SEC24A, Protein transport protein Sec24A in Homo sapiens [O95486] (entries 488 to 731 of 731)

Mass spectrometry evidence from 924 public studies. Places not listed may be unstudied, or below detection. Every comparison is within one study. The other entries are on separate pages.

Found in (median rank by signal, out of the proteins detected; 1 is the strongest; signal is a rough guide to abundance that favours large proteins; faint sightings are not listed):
SK-N-SH cells (Homo sapiens with Severe acute respiratory syndrome coronavirus 2) | #2700 of 4600 (1 study)
NB4 cells | #3100 of 6000 (1 study)
U937 cells | #3200 of 6100 (4 studies, 2400 to 4000)
neurons | #3100 of 5800 (1 study)
CCRF-CEM cells | #2400 of 3600 (1 study)
CD4+ T cells | #3600 of 7700 (2 studies, 2500 to 4600)
kidney cortex | #3200 of 6200 (1 study)
keratinocytes | #2700 of 4600 (2 studies, 2700 to 2800)
Expi293F cells | #2400 of 3400 (1 study)
skin | #2900 of 5000 (2 studies, 2600 to 3200)
rectal cancer | #2600 of 4000 (1 study)
imBMEP-A cells | #2400 of 3500 (1 study)
double-positive cells | #3100 of 5800 (1 study)
SU.86.86 cells | #3600 of 7900 (1 study)
SK-OV-3 cells | #2900 of 4900 (2 studies, 2700 to 3000)
cardiac fibroblasts | #2600 of 3900 (1 study)
RKO cells | #3300 of 6500 (6 studies, 2400 to 4700)
heart left ventricle | #3400 of 6800 (2 studies, 1600 to 5200)
giant cell tumor of bone cells | #3500 of 7000 (1 study)
A549-ACE2 cells | #3100 of 5700 (3 studies)
pancreatic neuroendocrine neoplasm | #3500 of 7000 (1 study)
high-grade glioma | #2800 of 4600 (1 study)
BLM cells | #3700 of 7700 (1 study)
HEK293A cells | #2800 of 4400 (1 study)
OCI-AML3 cells | #2800 of 4300 (3 studies, 2500 to 2900)
microglia | #3600 of 7200 (1 study)
MEG-01 cells | #3600 of 7300 (2 studies, 3500 to 3700)
BE(2)-C cells | #3600 of 7400 (1 study)
SK-N-BE(2) cells | #3400 of 6600 (2 studies, 3300 to 3500)
iPSC-derived cardiomyocytes | #3400 of 6500 (3 studies, 2400 to 3500)
SET-2 cells | #3300 of 5900 (1 study)
luminal progenitor cells | #3300 of 5800 (1 study)
peripheral blood AML blasts | #3200 of 5500 (1 study)
HaCaT cells (Homo sapiens with Human alphaherpesvirus 1) | #3500 of 6600 (1 study)
iPSC-derived cardioids | #2900 of 4600 (1 study)
EBC-1 cells | #3600 of 7100 (1 study)
H9 embryonic stem cells | #2900 of 4600 (1 study)
limbal epithelial stem cells | #2800 of 4100 (1 study)
LPS141 cells | #3500 of 6600 (1 study)
ovarian clear cell carcinoma cells | #3400 of 6100 (1 study)
bronchoalveolar lavage fluid | #3000 of 4600 (1 study)
peripheral blood leukemia cells | #3300 of 5600 (2 studies, 2900 to 3600)
naive pluripotent stem cells | #2900 of 4300 (1 study)
cancer cell lines | #3700 of 6900 (2 studies, 2200 to 5100)
RCC4 cells | #3500 of 6300 (1 study)
low-grade serous ovarian carcinoma cell lines | #3300 of 5500 (1 study)
renal proximal tubular epithelial cells (Homo sapiens with BK polyomavirus) | #3900 of 7500 (1 study)
urinary bladder | #3000 of 4600 (1 study)
leukemic stem/progenitor cells | #4000 of 7800 (1 study)
JHOC-5 cells | #3700 of 6900 (2 studies, 2700 to 4700)
stem cell-derived cerebral organoids | #3300 of 5600 (1 study)
Burkitt lymphoma tumor | #3100 of 4900 (1 study)
renal proximal tubular epithelial cells | #3900 of 7500 (1 study)
pelvis bone marrow | #3300 of 5500 (1 study)
BT40 cells | #3100 of 4600 (1 study)
Capan-2 cells | #3200 of 4900 (1 study)
cardiac organoids | #3700 of 6600 (1 study)
NIH:OVCAR-3 cells | #3200 of 4900 (1 study)
OECM-1 cells | #3800 of 6700 (1 study)
HK-2 cells (Homo sapiens with Severe acute respiratory syndrome coronavirus 2) | #3000 of 4300 (1 study)
HPAF-II cells | #3200 of 4900 (1 study)
CD4+CCR6+ T cells | #3300 of 5000 (1 study)
SK-N-BE(2)-C cells | #3200 of 4700 (1 study)
KG-1a cells | #3600 of 6000 (1 study)
HEK293T cells (Homo sapiens with Severe acute respiratory syndrome coronavirus 2) | #3400 of 5200 (1 study)
MD55A3 cells | #4200 of 7700 (1 study)
iPSC-derived midbrain progenitor cells | #3900 of 6700 (1 study)
urothelial cells | #4200 of 7500 (1 study)
KG-1 cells | #3800 of 6000 (1 study)
skin tumor | #3900 of 6500 (1 study)
mobilized peripheral blood CD34+ cells | #4400 of 8300 (1 study)
KYSE-270 cells | #4500 of 8300 (1 study)
urothelial cells (Homo sapiens with BK polyomavirus) | #4300 of 7500 (1 study)
CD34+ hematopoietic stem/progenitor cells | #4200 of 7000 (1 study)
naive T cells | #3700 of 5400 (1 study)
colon cancer cells | #3900 of 6100 (1 study)
valve interstitial cells | #4400 of 7600 (1 study)
Flp-In T-REx 293 cells | #4600 of 8300 (1 study)
T-ALL cells | #4400 of 7500 (1 study)
KBM-7 cells | #4400 of 7500 (1 study)
telencephalic organoids | #4000 of 5900 (1 study)
U1 cells (Homo sapiens with Human immunodeficiency virus 1) | #4200 of 6400 (1 study)
K029A cells | #4300 of 6600 (1 study)
myocardium | #4100 of 6000 (1 study)
white matter | #4400 of 6900 (1 study)
prefrontal cortex | #5000 of 8500 (1 study)
proximal tubular epithelial cells | #4400 of 6400 (1 study)

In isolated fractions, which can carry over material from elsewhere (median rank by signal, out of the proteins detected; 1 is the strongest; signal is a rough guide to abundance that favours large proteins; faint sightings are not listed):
HepG2 cells, mitochondria | #250 of 1700 (1 study)
MCF-7 cells, extracellular vesicles | #500 of 2100 (1 study)
fibroblasts, organelles (Homo sapiens with Murine respirovirus) | #900 of 6700 (1 study)
fibroblasts, organelles | #920 of 6700 (1 study)
fibroblasts, cytosol (Homo sapiens with Murine respirovirus) | #940 of 5900 (1 study)
fibroblasts, cytosol | #990 of 6100 (1 study)
ASC52telo cells, extracellular vesicles | #820 of 3700 (1 study)
liver, microsomes | #1000 of 3800 (1 study)
liver, low-speed pellet | #970 of 3600 (1 study)
HEK293F cells, nucleus | #1300 of 5100 (1 study)
rhabdomyosarcoma cells, membranes | #1200 of 4500 (1 study)
naive pluripotent stem cells, chromatin | #1400 of 5600 (1 study)
engineered vascular tissue, ECM-enriched extract (guanidine) | #1900 of 7800 (1 study)
foreskin fibroblasts, cytoplasm | #1700 of 5900 (1 study)
LS1034 cells, culture medium | #1700 of 5700 (1 study)
engineered vascular tissue, soluble extract | #2100 of 8100 (1 study)

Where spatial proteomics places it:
cytosol, including cytoskeleton | NCI-H322 cells
endoplasmic reticulum-Golgi intermediate compartment | HEK293 cells
cytosol | SGBS preadipocytes
nucleus (UniProt gives cytoplasmic vesicle and copii-coated vesicle membrane) | THP-1 cells
mitochondrion (UniProt gives cytoplasmic vesicle and copii-coated vesicle membrane) | iNeurons

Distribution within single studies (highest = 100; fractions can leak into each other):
thyroid cancer cells 100, kidney cancer cell lines 86, central nervous system cancer cell lines 68, soft tissue cancer cell lines 63, down to autonomic ganglia cancer cell lines 27
HCC1419 cells 100, T47D cells 85, HCC38 cells 81, MCF7 cells 77, down to SUM149PT cells 50
hepatocytes 100, liver sinusoidal endothelial cells 28, hepatic stellate cells 18, Kupffer cells 10
SD-1 cells 100, MM6 cells 71, Mono-Mac-6 cells 61, UT-7 cells 58, down to HL-60 cells 17
COR-L24 cells 100, TT cells 85, SU.86.86 cells 59, KYSE-270 cells 36
fractions of trophectoderm stem cells: nanovesicles 100, whole 52, extracellular vesicles 11
RPE1 cells 100, HCT116 cells 72, HEK293T cells 65, U2OS cells 48
Huh7 cells 100, SNU-387 cells 86, HuH-1 cells 77, HepG2 cells 64, down to PH5CH hepatocytes 28
MIA PaCa-2 cells 100, Panc 10.05 cells 76, PANC-1 cells 76, AsPC-1 cells 60, down to HPAC cells 48
Huh7 cells 100, SNU-387 cells 85, HuH-1 cells 77, HepG2 cells 64, down to PH5CH cells 27
KURAMOCHI cells 100, OVSAHO cells 94, CaOV3 cells 76, IGROV1 cells 67, down to A2780 cells 33
fractions of neural stem cells: cytosol 100, whole 79, nucleus 38
fractions of MDA-MB-231 cells: small extracellular vesicles 100, blebbisomes 63, large extracellular vesicles 62, motile vesicles 47

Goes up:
human A375 melanoma cells | CR-1-31-B (10 nM, 36 h) vs DMSO | 1.5x (n=4)
adrenal gland tissue from children | adrenocortical tumour vs normal adrenal tissue | 1.8x (n=32)
ascending colon biopsies from pediatric patients | Crohn's disease affected area vs control | 2x (n=32)
ascending colon biopsies from pediatric patients | ulcerative colitis affected area vs control | 2.5x (n=30)
primary B cells isolated from human peripheral blood and cultured | EBV infection (4 days) vs uninfected | 2x (n=3)
primary B cells isolated from human peripheral blood and cultured | EBV infection (7 days) vs uninfected | 2x (n=3)
primary B cells isolated from human peripheral blood and cultured | EBV infection (14 days) vs uninfected | 3.2x (n=3)
primary B cells isolated from human peripheral blood and cultured | EBV infection (28 days) vs uninfected | 3.7x (n=3)
surgically resected breast tissue from patients with triple-negative breast cancer | triple-negative breast tumor vs matched adjacent non-tumor tissue | 2.2x (n=9)
primary chronic lymphocytic leukemia B cells from peripheral blood of patients, cultured ex vivo | 48 h after BCR stimulation vs before stimulation | 1.7x (n=6)
primary chronic lymphocytic leukemia B cells from peripheral blood of patients, cultured ex vivo | 96 h after BCR stimulation vs before stimulation | 2.4x (n=6)
extracellular vesicles isolated from the interstitium of human colon tissue | colon tumour vs non-tumour mucosa | 1.8x (n=10)
differentiated epithelial cells of human colon organoids grown in vitro vs stem cells of human colon organoids grown in vitro | differentiated cells vs stem cells | 1.7x (n=3)
pan-cytokeratin-positive keratinocytes laser-microdissected from FFPE skin biopsies of people | toxic epidermal necrolysis vs healthy skin | 2x (n=5)
human HEK293 cells | formalin fixation vs fresh-frozen, 120 min heat incubation | quantified only in fixed 120 min (n=4)
human induced pluripotent stem cells undergoing hepatogenic differentiation | day 12 of hepatogenic differentiation vs day 0 undifferentiated | 2.8x (n=4)
human induced pluripotent stem cells undergoing hepatogenic differentiation | day 12 of HC3X differentiation vs day 0 undifferentiated | 5x (n=4)
human induced pluripotent stem cells undergoing hepatogenic differentiation | day 20 of HC3X differentiation vs day 0 undifferentiated | 4.8x (n=4)
human HFF-1 foreskin fibroblasts | HCMV infection (72 h) vs mock, in wild-type cells | 1.6x (n=4)
human HFF-1 foreskin fibroblasts | HCMV infection (72 h) vs mock, in ZAP knockout cells | 1.5x (n=4)
human HL-60 acute myeloid leukemia cells | venetoclax-azacitidine resistant subline vs parental | 2x (n=4)
human HT-1080 fibrosarcoma cells | miR-940 overexpression vs control pre-miR transfection | 1.7x (n=4)
secretome (conditioned medium) of human Huh-7 cells | 5 uM alpha-amanitin (24 h) vs DMSO control | 1.3x (n=2)
induced hepatocytes differentiated from human iPSCs in culture vs human induced pluripotent stem cells | induced hepatocytes vs iPSCs, both control | 4.2x (n=5)
human hiPSC-derived Ngn2-induced neurons vs human hiPSCs | Ngn2-induced neurons (18 days) vs hiPSCs | 2.1x (n=2)
human iPSC-derived endothelial cells vs human induced pluripotent stem cells | iPSC-derived endothelial cells (day 21) vs undifferentiated iPSCs | 2.4x (n=3)
human induced pluripotent stem cells differentiated into keratinocytes in culture | day 17 of differentiation vs day 0 | 1.7x (n=5)
human iPSC-derived macrophages (KOLF2 line) differentiated in culture | LPS (24 h) vs unstimulated | 1.8x (n=3)
human Ff-I01 iPSCs differentiated into hepatocyte-like cells in 2D culture | day 11 of differentiation vs day 0 iPSCs | 1.3x (n=3)
human Ff-I01 iPSCs differentiated into hepatocyte-like cells in 2D culture | day 13 of differentiation vs day 0 iPSCs | 2.2x (n=3)
human Ff-I01 iPSCs differentiated into hepatocyte-like cells in 2D culture | day 17 of differentiation vs day 0 iPSCs | 4x (n=2)
human Ff-I01 iPSCs differentiated into hepatocyte-like cells in 2D culture | day 21 of differentiation vs day 0 iPSCs | 7x (n=3)
human jejunal enteroids derived from adult stem cells | basal-out suspension culture vs Matrigel culture, both in differentiation medium for 6 days | 2.4x (n=4)
human jejunal enteroids derived from adult stem cells | apical-out suspension culture vs Matrigel culture, both in differentiation medium for 6 days | 2.6x (n=4)
human JeKo-1 mantle cell lymphoma cells with CRISPR activation | CTL019 CAR-T cells (3 days) vs no CAR-T cells, non-targeting control | 1.6x (n=3)
human K029A melanoma cells | chronic BRAF-inhibitor resistant vs parental, both DMSO-treated | 1.4x (n=3)
lysosomes isolated by Lyso-IP from human K562 CRISPRi cells (total lysosomal extract) | ATP6V1E1 knockdown vs non-targeting control | 1.5x (n=3)
fresh-frozen tumour tissue from patients with liver or bile duct cancers | hepatocellular carcinoma vs intrahepatic cholangiocarcinoma on normal liver | 2.4x (n=6)
human LNCaP cells grown in charcoal-stripped serum medium | 10 nM R1881 vs ethanol vehicle | 2x (n=3)
human LUHMES cells differentiated towards neurons in culture | day 15 of differentiation vs day 0, wild type | 1.6x (n=3)
lung tissue of non-small cell lung cancer patients | lung tumor vs normal tumor-adjacent tissue | 1.7x (n=25)
human MCF10A cells | TGF-β1 (10 days) vs untreated | 2x (n=2)
human MCF-7 breast cancer cells | FGF2 (24 h) vs control | 2x (n=3)
human MCF-7 breast cancer cells | FGF4 (24 h) vs control | 2.2x (n=3)
human MCF7 breast cancer cells | tamoxifen-resistant (TAMR) vs parental, both serum-starved and unstimulated | 1.6x (n=3)
human MDA-MB-231 breast cancer cells | palbociclib (7 days) vs DMSO, in serum-containing medium | 1.3x (n=2)
human MDA-MB-231 breast cancer cells | palbociclib (7 days) vs DMSO, serum-free medium for the last 24 h | 1.4x (n=3)
in vitro polarized macrophages derived from blood monocytes of healthy donors | M1 polarization (LPS + IFN-gamma) vs M2 polarization (IL-4 + IL-13) | 1.6x (n=3)
human pancreatic ductal adenocarcinoma cells | JWJ-01-306 (5 days) vs DMSO | 2.1x (n=3)
human pancreatic ductal adenocarcinoma cells | sotorasib plus JWJ-01-306 vs sotorasib alone (5 days) | 1.6x (n=3)
pancreatic cells differentiated in vitro from human embryonic stem cell line HUES8 | day 59 duct-like organoids vs day 13 pancreatic progenitors | 1.3x (n=3)
human RPE1 cells arrested in G1 with palbociclib | palbociclib alone (enlarged) vs palbociclib plus Torin1 for 6 days | 1.3x (n=3)
human SK-N-BE2 neuroblastoma cells | VZV infection (48 h) vs uninfected | 1.7x (n=12)
human SKOV3-IP1 ovarian cancer cells | 500 nM decitabine vs untreated | 1.5x (n=3)
human SW1222 colorectal cancer cells | hypoxia vs normoxia, both at pH 6.4 | 1.7x (n=3)
human SW1222 colorectal cancer cells | acidic pH 6.4 vs pH 7.4, both in hypoxia | 1.7x (n=3)
human THP-1 macrophages | OPE mixture 1:20,000 vs vehicle | 1.4x (n=3)
human U1 promonocytic cells latently infected with HIV-1 | prostratin vs untreated | 1.4x (n=3)
human U-2 OS osteosarcoma cells | CPSF6 knockdown vs non-silencing control, both at 37 °C | 1.6x (n=4)
human U-2 OS osteosarcoma cells | CPSF6 knockdown vs non-silencing control, both at 32 °C | 1.5x (n=4)
human U-2 OS osteosarcoma cells | CPSF6 knockdown vs non-silencing control, both at 39 °C | 2x (n=4)
human VCaP prostate cancer cells after 2 days in hormone-deprived medium | 1 nM R1881 for 28 h vs DMSO | 2.1x (n=3)
human WERI-RB1 retinoblastoma cells | etoposide-resistant WERI-ETOR vs parental WERI-RB1 | 1.8x (n=5)

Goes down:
human 22Rv1 prostate cancer cells expressing CRISPRi | PTGES3 CRISPRi knockdown vs control sgRNA | 1.9x (n=3)
human HEK293 cells | MRPS27 knockout vs wild type | 1.7x (n=4)
mitoplasts from human HEK293 cells | ATPAF1, ATPAF2 and FMC1 triple knockout vs wild type | 1.7x (n=2)
hepatic progenitor cells (day 9 of differentiation) derived from human embryonic stem cells | HNF4A DNA-binding domain deletion vs wild type, at day 9 | 2x (n=4)
immature hepatocytes (day 16 of differentiation) derived from human embryonic stem cells | HNF4A DNA-binding domain deletion vs wild type, at day 16 | 1.8x (n=4)
human HMC3 microglial cells | narciclasine (24 h) vs DMSO | 1.6x (n=3)
human HMC3 microglial cells | Torin2 (24 h) vs DMSO | 1.7x (n=3)
human imBMEP-A immortalized bone marrow erythroid progenitor cells | day 7 vs day 0 of differentiation | 2x (n=8)
proliferative early-passage human IMR90 lung fibroblasts | DMAG-17 (3 days) vs untreated | 1.6x (n=3)
human iPSC-derived cardiomyocytes | day 60 vs day 5 of maturation, cTnC D65A mutant | 3.8x (n=3)
human induced pluripotent stem cells differentiated into keratinocytes in culture | passage 0 vs day 17 of differentiation | 1.6x (n=5)
human Ff-I01 iPSCs differentiated into hepatocyte-like cells in 2D culture | day 7 of differentiation vs day 0 iPSCs | 1.6x (n=3)
formalin-fixed paraffin-embedded pancreas tissue from people | pancreatoblastoma vs normal | 3.2x (n=9)
formalin-fixed paraffin-embedded pancreas tissue from people | pancreatic ductal adenocarcinoma vs normal | 1.7x (n=9)
formalin-fixed paraffin-embedded pancreas tissue from people | pancreatoblastoma vs acinar cell carcinoma | 2.8x (n=10)
human PaTu-8902 pancreatic cancer cells | 500 nM brequinar (7 days) vs DMSO | 1.9x (n=3)
human PaTu-8902 pancreatic cancer cells | 5 uM brequinar (7 days) vs DMSO | 1.4x (n=3)
tissue-engineered human veins | reconditioning with whole blood vs decellularized | 1.5x (n=15)

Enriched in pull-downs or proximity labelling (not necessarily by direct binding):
streptavidin pull-downs from human 16HBE bronchial epithelial cells | CAR-BirA BioID vs control construct | 19x (n=4)
lncRNA RAP-MS pull-downs from human foreskin fibroblasts lytically infected with HCMV Toledo | RNA1.2 sense probe vs antisense probe | quantified only in RNA1.2 sense (n=2)
anti-V5 pull-downs from human HAP1 cells | GSE1-V5 pull-down vs untagged control pull-down, both etoposide-treated | 2x (n=3)
streptavidin pull-downs of biotinylated proteins from human HEK293 DPP9 knockout Flp-In T-REx cells | HA-miniTurboID-DPP9 pull-down vs DPP9 knockout cells without bait | quantified only in mTB-DPP9 bait (n=3)
pull-downs with recombinant AMP-Rlig1 from lysates of human HEK293 Rlig1-knockout cells vs pull-downs with beads alone from lysates of human HEK293 Rlig1-knockout cells | AMP-Rlig1 pull-down vs bead control, unstressed cells | quantified only in AMP-Rlig1 (n=3)
pull-downs with recombinant K57A-Rlig1 from lysates of human HEK293 Rlig1-knockout cells vs pull-downs with beads alone from lysates of human HEK293 Rlig1-knockout cells | K57A-Rlig1 pull-down vs bead control, unstressed cells | quantified only in K57A-Rlig1 (n=3)
pull-downs with recombinant K57A-Rlig1 from lysates of human HEK293 Rlig1-knockout cells vs pull-downs with beads alone from lysates of human HEK293 Rlig1-knockout cells | K57A-Rlig1 pull-down vs bead control, menadione-treated cells | quantified only in K57A-Rlig1 (n=3)
streptavidin pull-downs of biotinylated proteins from human Flp-In T-REx 293 cells expressing TurboID fusions | TurboID-TMEM192 vs cytosolic TurboID-NES, both after starvation and replenishment | 6.8x (n=3)
GlcNAz click-chemistry pull-downs from human HEK293T cells | GlcNAz labeling vs no GlcNAz | 7.8x (n=3)
antibody-guided proximity-labeling pull-downs from human HEK293T cells | anti-TOMM20 antibody vs control IgG | 5.9x (n=3)
human 293T cells expressing APEX2 alone or APEX2-tagged ER exit site components | APEX2-SEC12 vs APEX2 alone, in parental cells | 25x (n=4)
human 293T cells expressing APEX2 alone or APEX2-tagged ER exit site components | APEX2-SEC13 vs APEX2 alone, in parental cells | 26x (n=4)
human 293T cells expressing APEX2 alone or APEX2-tagged ER exit site components | APEX2-SEC23B vs APEX2 alone, in parental cells | 56x (n=4)
human 293T cells expressing APEX2 alone or APEX2-tagged ER exit site components | APEX2-SEC24A vs APEX2 alone, in parental cells | 1900x (n=4); this study has 8 more such comparisons
BioID streptavidin pull-downs from human HEK293T cells | TRMT112-BirA* pull-down vs BirA* alone | 12x (n=5)
anti-HA pull-downs from human HEK293T cells | HA-NS1 (F103/M106, G184) pull-down vs untransfected control | 6.6x (n=4)
streptavidin bead pull-downs from lysate of human INA-6 myeloma cells | probe BG135 pull-down vs control beads | 3x (n=3)
streptavidin BioID pull-downs from human LX-2 hepatic stellate cells | BirA-YAP pull-down vs BirA empty | quantified only in BirA-YAP (n=3)
streptavidin BioID pull-downs from human LX-2 hepatic stellate cells | BirA-TAZ pull-down vs BirA empty | quantified only in BirA-TAZ (n=3)
streptavidin pull-downs of biotinylated proteins from human MRC-5/hTERT lung fibroblasts expressing TurboID fusions | IFNAR1-TurboID vs Lyn11-GFP-TurboID, both with IFN-α2 for 20 min | quantified only in IFNAR1 20 min (n=3)
streptavidin pull-downs of biotinylated proteins from human MRC-5/hTERT lung fibroblasts expressing TurboID fusions | IFNAR1-TurboID vs Lyn11-GFP-TurboID, both with IFN-α2 for 60 min | quantified only in IFNAR1 60 min (n=3)
streptavidin pull-downs of newly synthesized extracellular matrix proteins from human NCI-H358 lung carcinoma cells grown in decellularized rat lung scaffolds | Ac4GalNAz-labelled pull-down vs vehicle (DMSO) pull-down | quantified only in scaffold Ac4GalNAz (n=3)
streptavidin pull-downs of newly synthesized extracellular matrix proteins from human NCI-H358 lung carcinoma cell tumoroids | Ac4GalNAz-labelled pull-down vs vehicle (DMSO) pull-down | quantified only in tumoroid Ac4GalNAz (n=4)

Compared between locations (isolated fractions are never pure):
Homo sapiens A549 cells | late vs early endosomes, infected without amphotericin B | 1.5x lower (n=3)
archival FFPE triple-negative breast cancer tissue, laser-microdissected cellular neighborhoods | immune-enriched vs tumor-enriched cellular neighborhood | 1.7x higher (n=4)
Homo sapiens CD4+ T cells | nucleus vs cytosol, resting cells | 3.8x lower (n=3)
Homo sapiens CD4+ T cells | membrane/organelle fraction vs cytosol, resting cells | 3.3x lower (n=3)
Homo sapiens | foreskin fibroblasts vs H9 embryonic stem cells | 1.3x higher (n=3)
Homo sapiens foreskin fibroblasts | nuclear vs cytoplasmic fraction, mock-infected | 5x lower (n=3)
Homo sapiens | HCT116 vs HCT15 cells, both with BSA vehicle | 1.6x lower (n=6)
Homo sapiens HEK293F cells | nuclear fraction vs cytoplasmic fraction | 1.8x higher (n=4)
Homo sapiens | hepatic stellate cells vs hepatocytes | 5.4x lower (n=3)
Homo sapiens | HepG2 cells vs PH5CH hepatocytes | 2.3x higher (n=3)
Homo sapiens | Huh-7 Lunet hepatoma cells vs HEK293 cells | 3.3x higher (n=4)
Homo sapiens iPSC-derived cortical neurons | neurites vs somata, wild-type ZNF804A | 1.7x higher (n=5)
Homo sapiens | KURAMOCHI vs NIHOVCAR3 cells | 2.1x higher (n=6)
Homo sapiens | liver sinusoidal endothelial cells vs hepatocytes | 3.6x lower (n=3)
extracellular vesicles from human MDA-MB-231 breast cancer cells | MoVes vs small EVs | 1.8x lower (n=3)
human neural stem cells | nucleus vs whole cell input | 2x lower (n=4)
human neural stem cells | nucleus vs cytosol | 2.6x lower (n=4)
Homo sapiens | islets vs exocrine tissue, non-pregnant | 2x lower (n=6)
Homo sapiens trophectoderm stem cells | extracellular vesicles vs whole cell lysate | 4.1x lower (n=6)